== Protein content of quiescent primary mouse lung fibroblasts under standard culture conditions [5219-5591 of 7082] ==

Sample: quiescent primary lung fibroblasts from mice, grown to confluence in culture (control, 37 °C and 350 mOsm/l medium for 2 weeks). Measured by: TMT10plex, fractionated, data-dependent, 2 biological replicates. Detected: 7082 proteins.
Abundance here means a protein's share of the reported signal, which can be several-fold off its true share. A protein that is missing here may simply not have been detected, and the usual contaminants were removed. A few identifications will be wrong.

rank,gene_name,amount (ppm)
5219,Traf2,15
5220,Atp1a3,15
5221,Akt3,15
5222,C1d,15
5223,Lgals9,15
5224,Ormdl2,15
5225,Ift27,15
5226,Tsr3,15
5227,Chst14,15
5228,Med4,15
5229,Krit1,15
5230,Tdg,14
5231,Med9,14
5232,Aspn,14
5233,Mfn2,14
5234,Cmc1,14
5235,Ints11,14
5236,Habp4,14
5237,Mrpl38,14
5238,Ccdc9b,14
5239,B4gat1,14
5240,Hgh1,14
5241,Mrpl44,14
5242,Rif1,14
5243,Rexo4,14
5244,Dph5,14
5245,Imp3,14
5246,Ndufb5,14
5247,Abhd5,14
5248,Plekhh2,14
5249,Cox18,14
5250,Ttf1,14
5251,Irf2bp1,14
5252,Scaf1,14
5253,Eml3,14
5254,Crlf3,14
5255,Selenon,14
5256,Slc25a30,14
5257,Mcts2,14
5258,S100a16,14
5259,Iqsec1,14
5260,Tspo,14
5261,Limch1,14
5262,Nod1,14
5263,Ddx56,14
5264,Rnf2,14
5265,Snupn,14
5266,Tnfaip2,14
5267,Arhgap21,14
5268,Swi5,14
5269,Ints4,14
5270,Nbn,14
5271,Prcc,14
5272,Slc27a3,14
5273,Mcc,14
5274,Rabl3,14
5275,Elp5,14
5276,B4galt7,14
5277,Leng1,14
5278,Miga2,14
5279,Cfap410,14
5280,Poll,14
5281,Rex1bd,14
5282,Ncoa3,14
5283,Sp3,14
5284,Mndal,14
5285,Jun,14
5286,Tgfbr2,14
5287,Tmem181a,14
5288,Zswim8,14
5289,Mapk7,14
5290,Tfe3,14
5291,Zdhhc17/Zdhhc13,14
5292,Pyroxd2,14
5293,Sulf2,14
5294,Bbx,14
5295,Dnttip1,14
5296,Ces2e,14
5297,Syvn1,14
5298,Gga2,14
5299,Ttc5,14
5300,Hacl1,14
5301,Chchd4,14
5302,Tmsb4x,14
5303,Coq8b,14
5304,Comtd1,14
5305,Igdcc4,13
5306,Gtf3c4,13
5307,Rrp15,13
5308,Gle1,13
5309,Clcn3,13
5310,Dcaf6,13
5311,Fbxo21,13
5312,Txndc16,13
5313,Bod1,13
5314,Pi4kb,13
5315,Dnajb12,13
5316,Phf3,13
5317,Pcnt,13
5318,Rpp14,13
5319,Thbs3,13
5320,Rdh10,13
5321,Nat14,13
5322,Tmem87b,13
5323,Magi1,13
5324,Pank2,13
5325,Phrf1,13
5326,Galt,13
5327,Nme4,13
5328,Gtpbp6,13
5329,Kbtbd2,13
5330,Stat5b,13
5331,Dbr1,13
5332,Ppt2,13
5333,Vrk1,13
5334,Thy1,13
5335,Mon1b,13
5336,Prkrip1,13
5337,Mcl1,13
5338,Map3k5,13
5339,Trim26,13
5340,Phf10,13
5341,Wdr41,13
5342,Mfsd5,13
5343,Brd7,13
5344,Helb,13
5345,Sumo1,13
5346,Cmss1,13
5347,Nckipsd,13
5348,Znf830,13
5349,Abca7,13
5350,Exosc2,13
5351,Gata6,13
5352,Sh3bp5l,13
5353,Ap4e1,13
5354,Rubcn,13
5355,Yju2,13
5356,Eloa,13
5357,Ddx54,13
5358,Unc119,13
5359,Rnf10,13
5360,Mak16,13
5361,Tbc1d20,13
5362,Zrsr2,13
5363,Tlnrd1,13
5364,Kif3c,13
5365,Znf592,13
5366,Cmbl,13
5367,Irs2,13
5368,Guf1,13
5369,Cyb5r4,13
5370,Kat8,13
5371,Fig4,13
5372,Mtus1,13
5373,Zbtb21,13
5374,Tm2d2,13
5375,Exosc1,13
5376,Akr1c18,13
5377,Snapin,13
5378,Prph,13
5379,Trappc14,13
5380,Fam32a,13
5381,Chrd,13
5382,Shroom1,13
5383,Ccdc124,13
5384,Cpeb4,13
5385,Rcbtb2,13
5386,Ints12,13
5387,Kin,13
5388,Sytl1,13
5389,Bola1,13
5390,Pold1,13
5391,Ctnnal1,13
5392,Vegfa,13
5393,Slc6a9,13
5394,Tmem201,13
5395,Atf2,13
5396,Vps13d,13
5397,Abcb8,13
5398,Arhgap24,12
5399,Tbp/Tbpl2,12
5400,Phka1,12
5401,Col2a1,12
5402,Tmub1,12
5403,Dimt1,12
5404,Rab5if,12
5405,Slc30a6,12
5406,Dhtkd1,12
5407,Gpc3,12
5408,Mgarp,12
5409,Med29,12
5410,Aagab,12
5411,F10,12
5412,Ptdss1,12
5413,H1f10,12
5414,Rap1gap,12
5415,Frk,12
5416,Rdh13,12
5417,Marf1,12
5418,Foxred1,12
5419,Mrps10,12
5420,Tmem259,12
5421,Add2,12
5422,Caskin2,12
5423,Eipr1,12
5424,Ngdn,12
5425,Mad2l1bp,12
5426,Adamts14,12
5427,Bag4,12
5428,Tm9sf1,12
5429,Ift74,12
5430,Herc1,12
5431,Islr,12
5432,H2ac20/Hist2h2aa1,12
5433,Slx9,12
5434,Pex26,12
5435,Galnt7,12
5436,Spns1,12
5437,Bnip3l,12
5438,Gramd1b,12
5439,Nle1,12
5440,Stx11,12
5441,Nip7,12
5442,Gsta1/Gsta2,12
5443,Abca6,12
5444,Upf3a,12
5445,Nudt4,12
5446,Ccdc97,12
5447,Phkg2,12
5448,Atat1,12
5449,Nudt14,12
5450,Armcx1,12
5451,Wdr47,12
5452,Cab39l,12
5453,Bin3,12
5454,Ogfod1,12
5455,Gtpbp10,12
5456,Tbc1d5,12
5457,Pnpla2,12
5458,Ddx31,12
5459,Hivep2,12
5460,Vkorc1,12
5461,Tgoln1,12
5462,Aasdhppt,12
5463,Ggact,12
5464,Angel2,12
5465,Triap1,12
5466,Galnt4,12
5467,Secisbp2,12
5468,Polr2m,12
5469,C1qtnf7,12
5470,Pip5k1c,12
5471,Lix1l,12
5472,Imp4,12
5473,Mettl14,12
5474,Amdhd1,12
5475,Mpdu1,12
5476,Parl,12
5477,Adar,12
5478,Crispld2,12
5479,Helz,12
5480,Helz2,12
5481,Idua,12
5482,Sync,12
5483,Ints9,12
5484,Ccdc141,12
5485,Ier3,12
5486,Sgtb,12
5487,Bace1,12
5488,Alas1,12
5489,Evpl,12
5490,Tle5,12
5491,Ccm2,11
5492,Sap30,11
5493,Ttc3,11
5494,Cilp2,11
5495,Rab4a,11
5496,Paip2/Paip2b,11
5497,Ksr1,11
5498,Mrps11,11
5499,Phf6,11
5500,Gfod1,11
5501,Sin3b,11
5502,Mrps7,11
5503,Rpp25,11
5504,Ap4b1,11
5505,Mrps24,11
5506,Cyp4f13,11
5507,Fam76a,11
5508,Zftraf1,11
5509,Ajuba,11
5510,Chm,11
5511,Haghl,11
5512,Cdk12,11
5513,Map7,11
5514,Tmem70,11
5515,Ercc2,11
5516,Tmem161a,11
5517,Trim12c,11
5518,Clcn5,11
5519,Tbrg1,11
5520,Spp1,11
5521,Wdr35,11
5522,Ssna1,11
5523,Txndc15,11
5524,Lpin1,11
5525,Ap1ar,11
5526,Pxmp4,11
5527,Tank,11
5528,Kdm2b,11
5529,Vps37c,11
5530,Ttyh3,11
5531,Mtx3,11
5532,Ark2n,11
5533,Sppl2a,11
5534,Med21,11
5535,Gtf2h4,11
5536,Vps37a,11
5537,Mrpl4,11
5538,Mrpl51,11
5539,Plekhg3,11
5540,Ets2,11
5541,Nectin1,11
5542,Atg101,11
5543,Pacc1,11
5544,Kcp,11
5545,Cwf19l2,11
5546,Ift140,11
5547,Evi5,11
5548,Tmem97,11
5549,Gpr108,11
5550,Sdad1,11
5551,B3gat3,11
5552,Senp3,11
5553,Me3,11
5554,Dnal1,11
5555,Thumpd2,11
5556,Timm8b,11
5557,Mmtag2,11
5558,Nr2c2ap,11
5559,Nfia,11
5560,Gpsm1,11
5561,Maz,11
5562,Clcn7,11
5563,Med23,11
5564,Mto1,11
5565,Gde1,11
5566,Rft1,11
5567,Usp28,11
5568,Zc3h12a,11
5569,Them6,11
5570,Dhdh,11
5571,Med15,11
5572,Gba2,11
5573,Adat3,11
5574,Lipe,11
5575,Grem1,11
5576,Herpud1,11
5577,Ep300,11
5578,Sat2,11
5579,Mindy1,11
5580,Kti12,11
5581,Wdr46,11
5582,Ltv1,11
5583,Borcs8,11
5584,Sigmar1,11
5585,Gpr39,11
5586,Itgbl1,11
5587,Lpin2,11
5588,Llph,11
5589,Rnf170,11
5590,Retreg2,11
5591,Appl2,11